Os12g0285500 (Probable Ufm1-specific protease) in Oryza sativa

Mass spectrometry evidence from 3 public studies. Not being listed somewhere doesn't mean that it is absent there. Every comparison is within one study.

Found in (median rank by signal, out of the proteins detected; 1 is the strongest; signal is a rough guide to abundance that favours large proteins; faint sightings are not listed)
- leaf (Oryza sativa with Magnaporthe oryzae): #1100 of 2300 (1 study)
- seed: #1900 of 6000 (1 study)
- leaf: #3100 of 7500 (3 studies, 1300 to 3800)

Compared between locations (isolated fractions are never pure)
- seed vs leaf, in Oryza sativa: 1.8-fold higher (n=3)